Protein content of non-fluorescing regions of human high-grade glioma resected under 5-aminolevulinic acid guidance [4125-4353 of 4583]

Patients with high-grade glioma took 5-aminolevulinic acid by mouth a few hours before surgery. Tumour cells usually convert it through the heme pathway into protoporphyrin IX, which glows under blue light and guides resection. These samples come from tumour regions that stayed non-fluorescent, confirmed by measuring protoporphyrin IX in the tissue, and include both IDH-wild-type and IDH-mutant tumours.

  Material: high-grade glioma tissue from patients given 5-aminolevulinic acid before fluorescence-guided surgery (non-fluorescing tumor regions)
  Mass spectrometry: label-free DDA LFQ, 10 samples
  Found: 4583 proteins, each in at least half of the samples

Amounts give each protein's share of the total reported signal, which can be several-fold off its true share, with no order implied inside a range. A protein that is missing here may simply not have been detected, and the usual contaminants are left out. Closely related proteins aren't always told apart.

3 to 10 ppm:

| gene name | accession | protein |
| --- | --- | --- |
| ABCA1 | O95477 | Phospholipid-transporting ATPase ABCA1 |
| ACAP2 | Q15057 | Arf-GAP with coiled-coil, ANK repeat and PH domain-containing protein 2 |
| ACSS2 | Q9NR19 | Acetyl-coenzyme A synthetase, cytoplasmic |
| ADA | P00813 | Adenosine deaminase |
| ADNP | Q9H2P0 | Activity-dependent neuroprotector homeobox protein |
| AGFG2 | O95081 | Arf-GAP domain and FG repeat-containing protein 2 |
| AKR1D1 | P51857 | Aldo-keto reductase family 1 member D1 |
| AKT1 | P31749 | RAC-alpha serine/threonine-protein kinase |
| AMDHD2 | Q9Y303 | N-acetylglucosamine-6-phosphate deacetylase |
| ANO10 | Q9NW15 | Anoctamin-10 |
| APOM | O95445 | Apolipoprotein M |
| ARHGAP5 | Q13017 | Rho GTPase-activating protein 5 |
| ARMC8 | Q8IUR7 | Armadillo repeat-containing protein 8 |
| ATCAY | Q86WG3 | Caytaxin |
| ATP6V0C | P27449 | V-type proton ATPase 16 kDa proteolipid subunit c |
| ATPAF2 | Q8N5M1 | ATP synthase mitochondrial F1 complex assembly factor 2 |
| AZU1 | P20160 | Azurocidin |
| BCCIP | Q9P287 | BRCA2 and CDKN1A-interacting protein |
| BCL2L1 | Q07817 | Bcl-2-like protein 1 |
| BIN2 | Q9UBW5 | Bridging integrator 2 |
| BMP1 | P13497 | Bone morphogenetic protein 1 |
| BSN | Q9UPA5 | Protein bassoon |
| BTD | P43251 | Biotinidase |
| C2 | P06681 | Complement C2 |
| C5AR1 | P21730 | C5a anaphylatoxin chemotactic receptor 1 |
| CAB39L | Q9H9S4 | Calcium-binding protein 39-like |
| CAMKK1 | Q8N5S9 | Calcium/calmodulin-dependent protein kinase kinase 1 |
| CARS2 | Q9HA77 | Probable cysteine--tRNA ligase, mitochondrial |
| CASP8 | Q14790 | Caspase-8 |
| CBL | P22681 | E3 ubiquitin-protein ligase CBL |
| CBR4 | Q8N4T8 | 3-oxoacyl-[acyl-carrier-protein] reductase |
| CCDC90B | Q9GZT6 | Coiled-coil domain-containing protein 90B, mitochondrial |
| CD109 | Q6YHK3 | CD109 antigen |
| CD2AP | Q9Y5K6 | CD2-associated protein |
| CDK4 | P11802 | Cyclin-dependent kinase 4 |
| CDK6 | Q00534 | Cyclin-dependent kinase 6 |
| CENPV | Q7Z7K6 | Centromere protein V |
| CFAP20 | Q9Y6A4 | Cilia- and flagella-associated protein 20 |
| CLCN3 | P51790 | H(+)/Cl(-) exchange transporter 3 |
| CLIC2 | O15247 | Chloride intracellular channel protein 2 |
| COMMD5 | Q9GZQ3 | COMM domain-containing protein 5 |
| CPB2 | Q96IY4 | Carboxypeptidase B2 |
| CPN2 | P22792 | Carboxypeptidase N subunit 2 |
| CPNE4 | Q96A23 | Copine-4 |
| CPS1 | P31327 | Carbamoyl-phosphate synthase [ammonia], mitochondrial |
| CRELD2 | Q6UXH1 | Protein disulfide isomerase CRELD2 |
| CSNK1A1/CSNK1A1L | P48729 | Casein kinase I isoform alpha |
| CTNNBL1 | Q8WYA6 | Beta-catenin-like protein 1 |
| CYP27A1 | Q02318 | Sterol 26-hydroxylase, mitochondrial |
| DDX50 | Q9BQ39 | ATP-dependent RNA helicase DDX50 |
| DECR2 | Q9NUI1 | Peroxisomal 2,4-dienoyl-CoA reductase [(3E)-enoyl-CoA-producing] |
| DHODH | Q02127 | Dihydroorotate dehydrogenase (quinone), mitochondrial |
| DHX38 | Q92620 | Pre-mRNA-splicing factor ATP-dependent RNA helicase PRP16 |
| DLG3 | Q92796 | Disks large homolog 3 |
| DMWD | Q09019 | Dystrophia myotonica WD repeat-containing protein |
| DOCK11 | Q5JSL3 | Dedicator of cytokinesis protein 11 |
| DOLPP1 | Q86YN1 | Dolichyldiphosphatase 1 |
| EARS2 | Q5JPH6 | Nondiscriminating glutamyl-tRNA synthetase EARS2, mitochondrial |
| ELMOD2 | Q8IZ81 | ELMO domain-containing protein 2 |
| ELP1 | O95163 | Elongator complex protein 1 |
| ENPP4 | Q9Y6X5 | Bis(5'-adenosyl)-triphosphatase ENPP4 |
| EPB41L5 | Q9HCM4 | Band 4.1-like protein 5 |
| ESAM | Q96AP7 | Endothelial cell-selective adhesion molecule |
| F11R | Q9Y624 | Junctional adhesion molecule A |
| FAS | P25445 | Tumor necrosis factor receptor superfamily member 6 |
| FBXL18 | Q96ME1 | F-box/LRR-repeat protein 18 |
| FBXO22 | Q8NEZ5 | F-box only protein 22 |
| FCGR1A/FCGR1BP | P12314 | High affinity immunoglobulin gamma Fc receptor I |
| FOLH1/FOLH1B | Q04609 | Glutamate carboxypeptidase 2 |
| FOLR2 | P14207 | Folate receptor beta |
| FRMD8 | Q9BZ67 | FERM domain-containing protein 8 |
| FRRS1L | Q9P0K9 | DOMON domain-containing protein FRRS1L |
| FRYL | O94915 | Protein furry homolog-like |
| GABRG2 | P18507 | Gamma-aminobutyric acid receptor subunit gamma-2 |
| GBP2 | P32456 | Guanylate-binding protein 2 |
| GDPD2 | Q9HCC8 | Glycerophosphoinositol inositolphosphodiesterase GDPD2 |
| GFRA2 | O00451 | GDNF family receptor alpha-2 |
| GLA | P06280 | Alpha-galactosidase A |
| GNPAT | O15228 | Dihydroxyacetone phosphate acyltransferase |
| GOLM2 | Q6P4E1 | Protein GOLM2 |
| GOLT1B | Q9Y3E0 | Vesicle transport protein GOT1B |
| GP1BB | P13224 | Platelet glycoprotein Ib beta chain |
| GPT2 | Q8TD30 | Alanine aminotransferase 2 |
| GRM3 | Q14832 | Metabotropic glutamate receptor 3 |
| HAT1 | O14929 | Histone acetyltransferase type B catalytic subunit |
| HDHD5 | Q9BXW7 | Haloacid dehalogenase-like hydrolase domain-containing 5 |
| HEATR3 | Q7Z4Q2 | HEAT repeat-containing protein 3 |
| HMGN5 | P82970 | High mobility group nucleosome-binding domain-containing protein 5 |
| HOMER3 | Q9NSC5 | Homer protein homolog 3 |
| HS2ST1 | Q7LGA3 | Heparan sulfate 2-O-sulfotransferase 1 |
| IFIT5 | Q13325 | Interferon-induced protein with tetratricopeptide repeats 5 |
| ILKAP | Q9H0C8 | Integrin-linked kinase-associated serine/threonine phosphatase 2C |
| INPP5A | Q14642 | Inositol polyphosphate-5-phosphatase A |
| INPP5K | Q9BT40 | Inositol polyphosphate 5-phosphatase K |
| IRF2BPL | Q9H1B7 | Probable E3 ubiquitin-protein ligase IRF2BPL |
| ISCA1 | Q9BUE6 | Iron-sulfur cluster assembly 1 homolog, mitochondrial |
| ITGAL | P20701 | Integrin alpha-L |
| ITGAM | P11215 | Integrin alpha-M |
| JMJD7 | P0C870 | Bifunctional peptidase and (3S)-lysyl hydroxylase JMJD7 |
| KDM1A | O60341 | Lysine-specific histone demethylase 1A |
| KIF3B/KIF3C | O15066 | Kinesin-like protein KIF3B |
| KIFC1 | Q9BW19 | Kinesin-like protein KIFC1 |
| KLKB1 | P03952 | Plasma kallikrein |
| LEO1 | Q8WVC0 | RNA polymerase-associated protein LEO1 |
| LRG1 | P02750 | Leucine-rich alpha-2-glycoprotein |
| LUC7L | Q9NQ29 | Putative RNA-binding protein Luc7-like 1 |
| MAD1L1 | Q9Y6D9 | Mitotic spindle assembly checkpoint protein MAD1 |
| MADD | Q8WXG6 | MAP kinase-activating death domain protein |
| MAP7D2 | Q96T17 | MAP7 domain-containing protein 2 |
| MCM3 | P25205 | DNA replication licensing factor MCM3 |
| METTL13 | Q8N6R0 | eEF1A lysine and N-terminal methyltransferase |
| MGAM | O43451 | Maltase-glucoamylase |
| MIA2 | Q96PC5 | Melanoma inhibitory activity protein 2 |
| MOB2 | Q70IA6 | MOB kinase activator 2 |
| MON2 | Q7Z3U7 | Protein MON2 homolog |
| MRC1 | P22897 | Macrophage mannose receptor 1 |
| MRPL18 | Q9H0U6 | Large ribosomal subunit protein uL18m |
| MRPL28 | Q13084 | Large ribosomal subunit protein bL28m |
| MRPS12 | O15235 | Small ribosomal subunit protein uS12m |
| MRPS2 | Q9Y399 | Small ribosomal subunit protein uS2m |
| MRPS25 | P82663 | Small ribosomal subunit protein mS25 |
| MTA1 | Q13330 | Metastasis-associated protein MTA1 |
| MYO1E | Q12965 | Unconventional myosin-Ie |
| MYO9B | Q13459 | Unconventional myosin-IXb |
| NADSYN1 | Q6IA69 | Glutamine-dependent NAD(+) synthetase |
| NCOA7 | Q8NI08 | Nuclear receptor coactivator 7 |
| NEDD4L | Q96PU5 | E3 ubiquitin-protein ligase NEDD4-like |
| NELFB | Q8WX92 | Negative elongation factor B |
| NFIB | O00712 | Nuclear factor 1 B-type |
| NGDN | Q8NEJ9 | Neuroguidin |
| NXN | Q6DKJ4 | Nucleoredoxin |
| OXSM | Q9NWU1 | 3-oxoacyl-[acyl-carrier-protein] synthase, mitochondrial |
| P0DOX6 | P0DOX6 | Immunoglobulin mu heavy chain |
| PALM2AKAP2 | Q9Y2D5 | PALM2-AKAP2 fusion protein |
| PDE2A | O00408 | cGMP-dependent 3',5'-cyclic phosphodiesterase |
| PDLIM4 | P50479 | PDZ and LIM domain protein 4 |
| PELO | Q9BRX2 | Protein pelota homolog |
| PES1 | O00541 | Pescadillo homolog |
| PGS1 | Q32NB8 | CDP-diacylglycerol--glycerol-3-phosphate 3-phosphatidyltransferase, mitochondrial |
| PKN1 | Q16512 | Serine/threonine-protein kinase N1 |
| PLA2G4A | P47712 | Cytosolic phospholipase A2 |
| PLAT | P00750 | Tissue-type plasminogen activator |
| PLCXD3 | Q63HM9 | PI-PLC X domain-containing protein 3 |
| PLRG1 | O43660 | Pleiotropic regulator 1 |
| PNMA2 | Q9UL42 | Paraneoplastic antigen Ma2 |
| POLDIP3 | Q9BY77 | Polymerase delta-interacting protein 3 |
| POLR2A | P24928 | DNA-directed RNA polymerase II subunit RPB1 |
| PPP2R2D | Q66LE6 | Serine/threonine-protein phosphatase 2A 55 kDa regulatory subunit B delta isoform |
| PPP6R2 | O75170 | Serine/threonine-protein phosphatase 6 regulatory subunit 2 |
| PSD2 | Q9BQI7 | PH and SEC7 domain-containing protein 2 |
| PTGIS | Q16647 | Prostacyclin synthase |
| PTPRG | P23470 | Receptor-type tyrosine-protein phosphatase gamma |
| PTPRJ | Q12913 | Receptor-type tyrosine-protein phosphatase eta |
| RAB11FIP5 | Q9BXF6 | Rab11 family-interacting protein 5 |
| RAB33A | Q14088 | Ras-related protein Rab-33A |
| RAC2 | P15153 | Ras-related C3 botulinum toxin substrate 2 |
| RASA1 | P20936 | Ras GTPase-activating protein 1 |
| RBM10 | P98175 | RNA-binding protein 10 |
| RCSD1 | Q6JBY9 | CapZ-interacting protein |
| RGMA | Q96B86 | Repulsive guidance molecule A |
| RMND1 | Q9NWS8 | Required for meiotic nuclear division protein 1 homolog |
| ROGDI | Q9GZN7 | Protein rogdi homolog |
| RPRD1A | Q96P16 | Regulation of nuclear pre-mRNA domain-containing protein 1A |
| RPS6KA2 | Q15349 | Ribosomal protein S6 kinase alpha-2 |
| SBF2 | Q86WG5 | Myotubularin-related protein 13 |
| SCN2B | O60939 | Sodium channel regulatory subunit beta-2 |
| SCYL2 | Q6P3W7 | SCY1-like protein 2 |
| SFXN4 | Q6P4A7 | Sideroflexin-4 |
| SGIP1 | Q9BQI5 | SH3-containing GRB2-like protein 3-interacting protein 1 |
| SH3GL3 | Q99963 | Endophilin-A3 |
| SIK3 | Q9Y2K2 | Serine/threonine-protein kinase SIK3 |
| SIRT3 | Q9NTG7 | NAD-dependent protein deacetylase sirtuin-3, mitochondrial |
| SLC14A1 | Q13336 | Urea transporter 1 |
| SLC16A3 | O15427 | Monocarboxylate transporter 4 |
| SLC24A2 | Q9UI40 | Sodium/potassium/calcium exchanger 2 |
| SLC30A1 | Q9Y6M5 | Proton-coupled zinc antiporter SLC30A1 |
| SLC35E1 | Q96K37 | Solute carrier family 35 member E1 |
| SLC6A9 | P48067 | Sodium- and chloride-dependent glycine transporter 1 |
| SLC7A14 | Q8TBB6 | Solute carrier family 7 member 14 |
| SLC8A2 | Q9UPR5 | Sodium/calcium exchanger 2 |
| SMAD4 | Q13485 | Mothers against decapentaplegic homolog 4 |
| SMARCA1 | P28370 | SWI/SNF-related matrix-associated actin-dependent regulator of chromatin subfamily A member 1 |
| SMNDC1 | O75940 | Survival of motor neuron-related-splicing factor 30 |
| SMYD3 | Q9H7B4 | Histone-lysine N-methyltransferase SMYD3 |
| SOX2 | P48431 | Transcription factor SOX-2 |
| SPAST | Q9UBP0 | Spastin |
| SPATA20 | Q8TB22 | Spermatogenesis-associated protein 20 |
| SPNS1 | Q9H2V7 | Protein spinster homolog 1 |
| SPTLC2 | O15270 | Serine palmitoyltransferase 2 |
| STK10 | O94804 | Serine/threonine-protein kinase 10 |
| STX16 | O14662 | Syntaxin-16 |
| STX5 | Q13190 | Syntaxin-5 |
| STX8 | Q9UNK0 | Syntaxin-8 |
| STXBP5 | Q5T5C0 | Syntaxin-binding protein 5 |
| SUPV3L1 | Q8IYB8 | ATP-dependent RNA helicase SUPV3L1, mitochondrial |
| SYMPK | Q92797 | Symplekin |
| SYTL4 | Q96C24 | Synaptotagmin-like protein 4 |
| TBRG4 | Q969Z0 | FAST kinase domain-containing protein 4 |
| TCEAL5 | Q5H9L2 | Transcription elongation factor A protein-like 5 |
| TES | Q9UGI8 | Testin |
| TEX264 | Q9Y6I9 | Testis-expressed protein 264 |
| THNSL1 | Q8IYQ7 | Threonine synthase-like 1 |
| THOC5 | Q13769 | THO complex subunit 5 |
| THOC6 | Q86W42 | THO complex subunit 6 |
| TIMM10B | Q9Y5J6 | Mitochondrial import inner membrane translocase subunit Tim10 B |
| TIMM23/TIMM23B | O14925 | Mitochondrial import inner membrane translocase subunit Tim23 |
| TIMMDC1 | Q9NPL8 | Complex I assembly factor TIMMDC1, mitochondrial |
| TMED1 | Q13445 | Transmembrane emp24 domain-containing protein 1 |
| TMEM263 | Q8WUH6 | Transmembrane protein 263 |
| TMEM35A | Q53FP2 | Novel acetylcholine receptor chaperone |
| TP53BP2 | Q13625 | Apoptosis-stimulating of p53 protein 2 |
| TPRKB | Q9Y3C4 | EKC/KEOPS complex subunit TPRKB |
| TRAPPC6B | Q86SZ2 | Trafficking protein particle complex subunit 6B |
| TRIM32 | Q13049 | E3 ubiquitin-protein ligase TRIM32 |
| TRIM36 | Q9NQ86 | E3 ubiquitin-protein ligase TRIM36 |
| TRIR | Q9BQ61 | Telomerase RNA component interacting RNase |
| TSR2 | Q969E8 | Pre-rRNA-processing protein TSR2 homolog |
| UBAC1 | Q9BSL1 | Ubiquitin-associated domain-containing protein 1 |
| UBE2E2/UBE2E3 | Q96LR5 | Ubiquitin-conjugating enzyme E2 E2 |
| UQCC1 | Q9NVA1 | Ubiquinol-cytochrome c reductase complex assembly factor 1 |
| VPS41 | P49754 | Vacuolar protein sorting-associated protein 41 homolog |
| VPS50 | Q96JG6 | Syndetin |
| VPS8 | Q8N3P4 | Vacuolar protein sorting-associated protein 8 homolog |
| VSIG4 | Q9Y279 | V-set and immunoglobulin domain-containing protein 4 |
| WBP11 | Q9Y2W2 | WW domain-binding protein 11 |
| WTAP | Q15007 | Pre-mRNA-splicing regulator WTAP |
| ZC3H4 | Q9UPT8 | Zinc finger CCCH domain-containing protein 4 |
| ZC3HC1 | Q86WB0 | Zinc finger C3HC-type protein 1 |
| ZPR1 | O75312 | Zinc finger protein ZPR1 |